== APZ42_017796 (Succinate--CoA ligase), Daphnia magna ==

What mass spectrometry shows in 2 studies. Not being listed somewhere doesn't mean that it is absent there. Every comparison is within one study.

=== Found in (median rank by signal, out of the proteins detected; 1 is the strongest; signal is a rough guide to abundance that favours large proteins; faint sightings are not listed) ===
* whole organism	#310 of 2300 (1 study)
* whole body	#520 of 4400 (1 study)
* gut	#670 of 5000 (1 study)